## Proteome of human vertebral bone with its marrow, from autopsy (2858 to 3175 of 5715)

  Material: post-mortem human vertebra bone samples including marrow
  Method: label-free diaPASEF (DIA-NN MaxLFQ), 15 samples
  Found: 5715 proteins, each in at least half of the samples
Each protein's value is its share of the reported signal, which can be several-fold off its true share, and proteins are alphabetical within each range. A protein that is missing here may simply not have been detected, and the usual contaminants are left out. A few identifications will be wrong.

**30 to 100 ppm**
AARSD1 (Alanyl-tRNA editing protein Aarsd1) [Q9BTE6]; ABHD16A (Phosphatidylserine lipase ABHD16A) [O95870]; ABI1 (Abl interactor 1) [Q8IZP0]; ACOX1 (Peroxisomal acyl-coenzyme A oxidase 1) [Q15067]; ACP2 (Lysosomal acid phosphatase) [P11117]; ACSF3 (Malonate--CoA ligase ACSF3, mitochondrial) [Q4G176]; ADRM1 (Proteasomal ubiquitin receptor ADRM1) [Q16186]; AEBP1 (Adipocyte enhancer-binding protein 1) [Q8IUX7]; AGFG1 (Arf-GAP domain and FG repeat-containing protein 1) [P52594]; AGO3/AGO4/AGO2/… (Protein argonaute-3) [Q9H9G7]; AKR7A3 (Aldo-keto reductase family 7 member A3) [O95154]; ALDH1L2 (Mitochondrial 10-formyltetrahydrofolate dehydrogenase) [Q3SY69]; ALG1 (Chitobiosyldiphosphodolichol beta-mannosyltransferase) [Q9BT22]; ANKRD13A (Ankyrin repeat domain-containing protein 13A) [Q8IZ07]; ANKS1A (Ankyrin repeat and SAM domain-containing protein 1A) [Q92625]; APOL2 (Apolipoprotein L2) [Q9BQE5]; APOM (Apolipoprotein M) [O95445]; ARFGAP3 (ADP-ribosylation factor GTPase-activating protein 3) [Q9NP61]; ARHGAP18 (Rho GTPase-activating protein 18) [Q8N392]; ARHGEF18 (Rho guanine nucleotide exchange factor 18) [Q6ZSZ5]; ARL1 (ADP-ribosylation factor-like protein 1) [P40616]; ARL6IP1 (ADP-ribosylation factor-like protein 6-interacting protein 1) [Q15041]; ASNS (Asparagine synthetase [glutamine-hydrolyzing]) [P08243]; ATAD2 (ATPase family AAA domain-containing protein 2) [Q6PL18].
ATAD3A (ATPase family AAA domain-containing protein 3A) [Q9NVI7]; ATP13A1 (Endoplasmic reticulum transmembrane helix translocase) [Q9HD20]; ATP1B1 (Sodium/potassium-transporting ATPase subunit beta-1) [P05026]; ATP6V0D2 (V-type proton ATPase subunit d 2) [Q8N8Y2]; B4GALT1 (Beta-1,4-galactosyltransferase 1) [P15291]; BAIAP3 (BAI1-associated protein 3) [O94812]; BCL2L1 (Bcl-2-like protein 1) [Q07817]; BCL2L11 (Bcl-2-like protein 11) [O43521]; BCL2L15 (Bcl-2-like protein 15) [Q5TBC7]; BDH1 (D-beta-hydroxybutyrate dehydrogenase, mitochondrial) [Q02338]; BLM (RecQ-like DNA helicase BLM) [P54132]; BLOC1S1 (Biogenesis of lysosome-related organelles complex 1 subunit 1) [P78537]; BORCS7 (BLOC-1-related complex subunit 7) [Q96B45]; BROX (BRO1 domain-containing protein BROX) [Q5VW32]; C4B (Complement C4-B) [P0C0L5]; C8A (Complement component C8 alpha chain) [P07357]; CANT1 (Soluble calcium-activated nucleotidase 1) [Q8WVQ1]; CARM1 (Histone-arginine methyltransferase CARM1) [Q86X55]; CARS2 (Probable cysteine--tRNA ligase, mitochondrial) [Q9HA77]; CAV1 (Caveolin-1) [Q03135]; CBL (E3 ubiquitin-protein ligase CBL) [P22681]; CCDC144A (Coiled-coil domain-containing protein 144A) [A2RUR9]; CCDC15 (Coiled-coil domain-containing protein 15) [Q0P6D6]; CCDC43 (Coiled-coil domain-containing protein 43) [Q96MW1].
CCNDBP1 (Cyclin-D1-binding protein 1) [O95273]; CCZ1B/CCZ1 (Vacuolar fusion protein CCZ1 homolog B) [P86790]; CD81 (CD81 antigen) [P60033]; CD93 (Complement component C1q receptor) [Q9NPY3]; CDC42BPB (Serine/threonine-protein kinase MRCK beta) [Q9Y5S2]; CEPT1 (Choline/ethanolaminephosphotransferase 1) [Q9Y6K0]; CGGBP1 (CGG triplet repeat-binding protein 1) [Q9UFW8]; CHP1 (Calcineurin B homologous protein 1) [Q99653]; CIB1 (Calcium and integrin-binding protein 1) [Q99828]; CILP2 (Cartilage intermediate layer protein 2) [Q8IUL8]; CLEC11A (C-type lectin domain family 11 member A) [Q9Y240]; CLGN (Calmegin) [O14967]; CLPP (ATP-dependent Clp protease proteolytic subunit, mitochondrial) [Q16740]; CLUH (Clustered mitochondria protein homolog) [O75153]; CMPK2 (UMP-CMP kinase 2, mitochondrial) [Q5EBM0]; CMTR1 (Cap-specific mRNA (nucleoside-2'-O-)-methyltransferase 1) [Q8N1G2]; CNTRL (Centriolin) [Q7Z7A1]; COPG2 (Coatomer subunit gamma-2) [Q9UBF2]; COPS7A (COP9 signalosome complex subunit 7a) [Q9UBW8]; CPN1 (Carboxypeptidase N catalytic chain) [P15169]; CPQ (Carboxypeptidase Q) [Q9Y646]; CRISP3 (Cysteine-rich secretory protein 3) [P54108]; CRP (C-reactive protein) [P02741]; CTDSPL2 (CTD small phosphatase-like protein 2) [Q05D32].
CTNND1 (Catenin delta-1) [O60716]; CTSH (Pro-cathepsin H) [P09668]; CUL1 (Cullin-1) [Q13616]; CUL4B (Cullin-4B) [Q13620]; CUX1 (Homeobox protein cut-like 1) [P39880]; CYRIA (CYFIP-related Rac1 interactor A) [Q9H0Q0]; DAGLB (Diacylglycerol lipase-beta) [Q8NCG7]; DAPK1 (Death-associated protein kinase 1) [P53355]; DCTD (Deoxycytidylate deaminase) [P32321]; DDX27 (Probable ATP-dependent RNA helicase DDX27) [Q96GQ7]; DGKA (Diacylglycerol kinase alpha) [P23743]; DHODH (Dihydroorotate dehydrogenase (quinone), mitochondrial) [Q02127]; DIS3 (Exosome complex exonuclease RRP44) [Q9Y2L1]; DNAJC11 (DnaJ homolog subfamily C member 11) [Q9NVH1]; DPP4 (Dipeptidyl peptidase 4) [P27487]; DSP (Desmoplakin) [P15924]; DUSP3 (Dual specificity protein phosphatase 3) [P51452]; EARS2 (Nondiscriminating glutamyl-tRNA synthetase EARS2, mitochondrial) [Q5JPH6]; ECI2 (Enoyl-CoA delta isomerase 2) [O75521]; EFHD1 (EF-hand domain-containing protein D1) [Q9BUP0]; EHD3 (EH domain-containing protein 3) [Q9NZN3]; EIF1AY/EIF1AX (Eukaryotic translation initiation factor 1A, Y-chromosomal) [O14602]; EIF2D (Eukaryotic translation initiation factor 2D) [P41214]; EIF4G3 (Eukaryotic translation initiation factor 4 gamma 3) [O43432].
ELP3 (Elongator complex protein 3) [Q9H9T3]; EMC2 (ER membrane protein complex subunit 2) [Q15006]; EMC8 (ER membrane protein complex subunit 8) [O43402]; ENDOD1 (Endonuclease domain-containing 1 protein) [O94919]; ENOPH1 (Enolase-phosphatase E1) [Q9UHY7]; ERMP1 (Endoplasmic reticulum metallopeptidase 1) [Q7Z2K6]; EXOC7 (Exocyst complex component 7) [Q9UPT5]; EXOSC4 (Exosome complex component RRP41) [Q9NPD3]; FABP1 (Fatty acid-binding protein, liver) [P07148]; FADD (FAS-associated death domain protein) [Q13158]; FAHD1 (Oxaloacetate tautomerase FAHD1, mitochondrial) [Q6P587]; FAM114A2 (Protein FAM114A2) [Q9NRY5]; FAM162A (Protein FAM162A) [Q96A26]; FAR1 (Fatty acyl-CoA reductase 1) [Q8WVX9]; FCGR3B/FCGR3A (Low affinity immunoglobulin gamma Fc region receptor III-B) [O75015]; FERMT2 (Fermitin family homolog 2) [Q96AC1]; FHIT (Bis(5'-adenosyl)-triphosphatase) [P49789]; FRYL (Protein furry homolog-like) [O94915]; FUCA2 (Plasma alpha-L-fucosidase) [Q9BTY2]; FUNDC2 (FUN14 domain-containing protein 2) [Q9BWH2]; FXR1 (RNA-binding protein FXR1) [P51114]; FYB1 (FYN-binding protein 1) [O15117]; GAK (Cyclin-G-associated kinase) [O14976]; GALK2 (N-acetylgalactosamine kinase) [Q01415].
GLYR1 (Cytokine-like nuclear factor N-PAC) [Q49A26]; GNB4 (Guanine nucleotide-binding protein subunit beta-4) [Q9HAV0]; GTF2B (Transcription initiation factor IIB) [Q00403]; GTF3C5 (General transcription factor 3C polypeptide 5) [Q9Y5Q8]; GTPBP4 (GTP-binding protein 4) [Q9BZE4]; GYS2 (Glycogen [starch] synthase, liver) [P54840]; HACD3 (Very-long-chain (3R)-3-hydroxyacyl-CoA dehydratase 3) [Q9P035]; HAT1 (Histone acetyltransferase type B catalytic subunit) [O14929]; HDGFL2 (Hepatoma-derived growth factor-related protein 2) [Q7Z4V5]; HECTD1 (E3 ubiquitin-protein ligase HECTD1) [Q9ULT8]; HELZ (Probable helicase with zinc finger domain) [P42694]; HLA-DQA1 (HLA class II histocompatibility antigen, DQ alpha 1 chain) [P01909]; HLA-H (Putative HLA class I histocompatibility antigen, alpha chain H) [P01893]; HMGCL (Hydroxymethylglutaryl-CoA lyase, mitochondrial) [P35914]; HMGN1 (Non-histone chromosomal protein HMG-14) [P05114]; HMOX2 (Heme oxygenase 2) [P30519]; HOMER3 (Homer protein homolog 3) [Q9NSC5]; HOOK3 (Protein Hook homolog 3) [Q86VS8]; HPCAL1 (Hippocalcin-like protein 1) [P37235]; HPSE (Heparanase) [Q9Y251]; HSPA14 (Heat shock 70 kDa protein 14) [Q0VDF9]; HSPA2 (Heat shock-related 70 kDa protein 2) [P54652]; HSPBP1 (Hsp70-binding protein 1) [Q9NZL4]; IGFBP7 (Insulin-like growth factor-binding protein 7) [Q16270].
IRF3 (Interferon regulatory factor 3) [Q14653]; ITGA5 (Integrin alpha-5) [P08648]; IWS1 (Protein IWS1 homolog) [Q96ST2]; JPT1 (Jupiter microtubule associated homolog 1) [Q9UK76]; KIF11 (Kinesin-like protein KIF11) [P52732]; KIF21A (Kinesin-like protein KIF21A) [Q7Z4S6]; KIF22 (Kinesin-like protein KIF22) [Q14807]; KIF5C/KIF5B (Kinesin heavy chain isoform 5C) [O60282]; KPNA4 (Importin subunit alpha-3) [O00629]; LAMB1 (Laminin subunit beta-1) [P07942]; LAMTOR2 (Ragulator complex protein LAMTOR2) [Q9Y2Q5]; LCLAT1 (Lysocardiolipin acyltransferase 1) [Q6UWP7]; LEMD2 (LEM domain-containing protein 2) [Q8NC56]; LEO1 (RNA polymerase-associated protein LEO1) [Q8WVC0]; LMF2 (Lipase maturation factor 2) [Q9BU23]; LY75 (Lymphocyte antigen 75) [O60449]; MAD1L1 (Mitotic spindle assembly checkpoint protein MAD1) [Q9Y6D9]; MAN1A1 (Mannosyl-oligosaccharide 1,2-alpha-mannosidase IA) [P33908]; MAP1S (Microtubule-associated protein 1S) [Q66K74]; MAPKAPK2 (MAP kinase-activated protein kinase 2) [P49137]; MAPKAPK3 (MAP kinase-activated protein kinase 3) [Q16644]; MDN1 (Midasin) [Q9NU22]; MECR (Enoyl-[acyl-carrier-protein] reductase, mitochondrial) [Q9BV79]; MEMO1 (Protein MEMO1) [Q9Y316].
METAP1 (Methionine aminopeptidase 1) [P53582]; MGAM (Maltase-glucoamylase) [O43451]; MIX23 (Protein MIX23) [Q4VC31]; MME (Neprilysin) [P08473]; MPC2 (Mitochondrial pyruvate carrier 2) [O95563]; MRPL24 (Large ribosomal subunit protein uL24m) [Q96A35]; MRPL53 (Large ribosomal subunit protein mL53) [Q96EL3]; MRPS34 (Small ribosomal subunit protein mS34) [P82930]; MRPS5 (Small ribosomal subunit protein uS5m) [P82675]; MSH3 (DNA mismatch repair protein Msh3) [P20585]; MT-ND4 (NADH-ubiquinone oxidoreductase chain 4) [P03905]; MVD (Diphosphomevalonate decarboxylase) [P53602]; MYO5B (Unconventional myosin-Vb) [Q9ULV0]; NAA50 (N-alpha-acetyltransferase 50) [Q9GZZ1]; NAGA (Alpha-N-acetylgalactosaminidase) [P17050]; NBEAL2 (Neurobeachin-like protein 2) [Q6ZNJ1]; NBN (Nibrin) [O60934]; NCBP1 (Nuclear cap-binding protein subunit 1) [Q09161]; NCBP3 (Nuclear cap-binding protein subunit 3) [Q53F19]; NDUFAB1 (Acyl carrier protein, mitochondrial) [O14561]; NDUFB8 (NADH dehydrogenase [ubiquinone] 1 beta subcomplex subunit 8, mitochondrial) [O95169]; NDUFS6 (NADH dehydrogenase [ubiquinone] iron-sulfur protein 6, mitochondrial) [O75380]; NELFB (Negative elongation factor B) [Q8WX92]; NOL10 (Nucleolar protein 10) [Q9BSC4].
NOLC1 (Nucleolar and coiled-body phosphoprotein 1) [Q14978]; NRP1 (Neuropilin-1) [O14786]; NSDHL (Sterol-4-alpha-carboxylate 3-dehydrogenase, decarboxylating) [Q15738]; NUB1 (NEDD8 ultimate buster 1) [Q9Y5A7]; NUBP2 (Cytosolic Fe-S cluster assembly factor NUBP2) [Q9Y5Y2]; NUP133 (Nuclear pore complex protein Nup133) [Q8WUM0]; NUP43 (Nucleoporin Nup43) [Q8NFH3]; NUP54 (Nucleoporin p54) [Q7Z3B4]; NUP58 (Nucleoporin p58/p45) [Q9BVL2]; NUP88 (Nuclear pore complex protein Nup88) [Q99567]; OAS2 (2'-5'-oligoadenylate synthase 2) [P29728]; OS9 (Protein OS-9) [Q13438]; OXCT1 (Succinyl-CoA:3-ketoacid coenzyme A transferase 1, mitochondrial) [P55809]; P3H1 (Prolyl 3-hydroxylase 1) [Q32P28]; PACS1 (Phosphofurin acidic cluster sorting protein 1) [Q6VY07]; PAPSS1 (Bifunctional 3'-phosphoadenosine 5'-phosphosulfate synthase 1) [O43252]; PARP10 (Protein mono-ADP-ribosyltransferase PARP10) [Q53GL7]; PARVA (Alpha-parvin) [Q9NVD7]; PCM1 (Pericentriolar material 1 protein) [Q15154]; PDE12 (2',5'-phosphodiesterase 12) [Q6L8Q7]; PENK (Proenkephalin-A) [P01210]; PEX11B (Peroxisomal membrane protein 11B) [O96011]; PFKP (ATP-dependent 6-phosphofructokinase, platelet type) [Q01813]; PHF6 (PHD finger protein 6) [Q8IWS0].
PHKA2 (Phosphorylase b kinase regulatory subunit alpha, liver isoform) [P46019]; PHKB (Phosphorylase b kinase regulatory subunit beta) [Q93100]; PLBD2 (Putative phospholipase B-like 2) [Q8NHP8]; PLEKHA2 (Pleckstrin homology domain-containing family A member 2) [Q9HB19]; PLGRKT (Plasminogen receptor (KT)) [Q9HBL7]; PLK1 (Serine/threonine-protein kinase PLK1) [P53350]; PLOD1 (Procollagen-lysine,2-oxoglutarate 5-dioxygenase 1) [Q02809]; PLRG1 (Pleiotropic regulator 1) [O43660]; PMPCA (Mitochondrial-processing peptidase subunit alpha) [Q10713]; PNPLA8 (Calcium-independent phospholipase A2-gamma) [Q9NP80]; POLG (DNA polymerase subunit gamma-1) [P54098]; PPP2R1B (Serine/threonine-protein phosphatase 2A 65 kDa regulatory subunit A beta isoform) [P30154]; PPP4C (Serine/threonine-protein phosphatase 4 catalytic subunit) [P60510]; PPP4R1 (Serine/threonine-protein phosphatase 4 regulatory subunit 1) [Q8TF05]; PPP6C (Serine/threonine-protein phosphatase 6 catalytic subunit) [O00743]; PRIM1 (DNA primase small subunit) [P49642]; PRKRA (Interferon-inducible double-stranded RNA-dependent protein kinase activator A) [O75569]; PRP4K (Serine/threonine-protein kinase PRP4 homolog) [Q13523]; PRPF31 (U4/U6 small nuclear ribonucleoprotein Prp31) [Q8WWY3]; PTPN12 (Tyrosine-protein phosphatase non-receptor type 12) [Q05209]; PURB (Transcriptional regulator protein Pur-beta) [Q96QR8]; PYM1 (Partner of Y14 and mago) [Q9BRP8]; QPCT (Glutaminyl-peptide cyclotransferase) [Q16769]; RAB9A (Ras-related protein Rab-9A) [P51151].
RABGGTA (Geranylgeranyl transferase type-2 subunit alpha) [Q92696]; RABIF (Guanine nucleotide exchange factor MSS4) [P47224]; RACGAP1 (Rac GTPase-activating protein 1) [Q9H0H5]; RALA (Ras-related protein Ral-A) [P11233]; RBM15 (RNA-binding protein 15) [Q96T37]; RBM5 (RNA-binding protein 5) [P52756]; RER1 (Protein RER1) [O15258]; RFT1 (Man(5)GlcNAc(2)-PP-dolichol translocation protein RFT1) [Q96AA3]; RGS19 (Regulator of G-protein signaling 19) [P49795]; RNASE6 (Ribonuclease K6) [Q93091]; RRP12 (RRP12-like protein) [Q5JTH9]; RWDD1 (RWD domain-containing protein 1) [Q9H446]; SCAMP2 (Secretory carrier-associated membrane protein 2) [O15127]; SCFD2 (Sec1 family domain-containing protein 2) [Q8WU76]; SEC16A (Protein transport protein Sec16A) [O15027]; SEC61A1 (Protein transport protein Sec61 subunit alpha isoform 1) [P61619]; SEPTIN1 (Septin-1) [Q8WYJ6]; SEPTIN5 (Septin-5) [Q99719]; SIGLEC5/SIGLEC14 (Sialic acid-binding Ig-like lectin 5) [O15389]; SIGMAR1 (Sigma non-opioid intracellular receptor 1) [Q99720]; SLC25A10 (Mitochondrial dicarboxylate carrier) [Q9UBX3]; SLC25A4 (ADP/ATP translocase 1) [P12235]; SLC44A1 (Choline transporter-like protein 1) [Q8WWI5]; SMARCA4 (SWI/SNF-related matrix-associated actin-dependent regulator of chromatin subfamily A member 4) [P51532].
SMPDL3B (Acid sphingomyelinase-like phosphodiesterase 3b) [Q92485]; SNAP29 (Synaptosomal-associated protein 29) [O95721]; SNX15 (Sorting nexin-15) [Q9NRS6]; SORT1 (Sortilin) [Q99523]; SP100 (Nuclear autoantigen Sp-100) [P23497]; SPCS1 (Signal peptidase complex subunit 1) [Q9Y6A9]; SPP2 (Secreted phosphoprotein 24) [Q13103]; SRBD1 (S1 RNA-binding domain-containing protein 1) [Q8N5C6]; SRRM1 (Serine/arginine repetitive matrix protein 1) [Q8IYB3]; SSNA1 (Microtubule nucleation factor SSNA1) [O43805]; STAG1 (Cohesin subunit SA-1) [Q8WVM7]; STAU1 (Double-stranded RNA-binding protein Staufen homolog 1) [O95793]; STX3 (Syntaxin-3) [Q13277]; STXBP3 (Syntaxin-binding protein 3) [O00186]; SURF6 (Surfeit locus protein 6) [O75683]; TAF9 (Transcription initiation factor TFIID subunit 9) [Q16594]; TAP2 (Antigen peptide transporter 2) [Q03519]; TBC1D13 (TBC1 domain family member 13) [Q9NVG8]; TBC1D24 (TBC1 domain family member 24) [Q9ULP9]; TBC1D5 (TBC1 domain family member 5) [Q92609]; TBL1XR1 (F-box-like/WD repeat-containing protein TBL1XR1) [Q9BZK7]; THOC2 (THO complex subunit 2) [Q8NI27]; TIMM8B (Mitochondrial import inner membrane translocase subunit Tim8 B) [Q9Y5J9]; TMED1 (Transmembrane emp24 domain-containing protein 1) [Q13445].
TMEM214 (Transmembrane protein 214) [Q6NUQ4]; TNFAIP2 (Tumor necrosis factor alpha-induced protein 2) [Q03169]; TNPO3 (Transportin-3) [Q9Y5L0]; TOMM70 (Mitochondrial import receptor subunit TOM70) [O94826]; TOR1A (Torsin-1A) [O14656]; TPMT (Thiopurine S-methyltransferase) [P51580]; TRAPPC6B (Trafficking protein particle complex subunit 6B) [Q86SZ2]; TRPC5 (Short transient receptor potential channel 5) [Q9UL62]; TYMS (Thymidylate synthase) [P04818]; UAP1 (UDP-N-acetylhexosamine pyrophosphorylase) [Q16222]; UBE2A (Ubiquitin-conjugating enzyme E2 A) [P49459]; UBE2E1 (Ubiquitin-conjugating enzyme E2 E1) [P51965]; UBE3C (Ubiquitin-protein ligase E3C) [Q15386]; UBR7 (Putative E3 ubiquitin-protein ligase UBR7) [Q8N806]; USP10 (Ubiquitin carboxyl-terminal hydrolase 10) [Q14694]; USP4 (Ubiquitin carboxyl-terminal hydrolase 4) [Q13107]; USP47 (Ubiquitin carboxyl-terminal hydrolase 47) [Q96K76]; VIPAS39 (Spermatogenesis-defective protein 39 homolog) [Q9H9C1]; VPS16 (Vacuolar protein sorting-associated protein 16 homolog) [Q9H269]; VPS26C (Vacuolar protein sorting-associated protein 26C) [O14972]; VPS33B (Vacuolar protein sorting-associated protein 33B) [Q9H267]; VPS51 (Vacuolar protein sorting-associated protein 51 homolog) [Q9UID3]; VTI1A (Vesicle transport through interaction with t-SNAREs homolog 1A) [Q96AJ9]; VWA5A (von Willebrand factor A domain-containing protein 5A) [O00534].
WDR91 (WD repeat-containing protein 91) [A4D1P6]; WIPF1 (WAS/WASL-interacting protein family member 1) [O43516]; WNK2 (Serine/threonine-protein kinase WNK2) [Q9Y3S1]; XRN2 (5'-3' exoribonuclease 2) [Q9H0D6]; YLPM1 (YLP motif-containing protein 1) [P49750]; ZFC3H1 (Zinc finger C3H1 domain-containing protein) [O60293].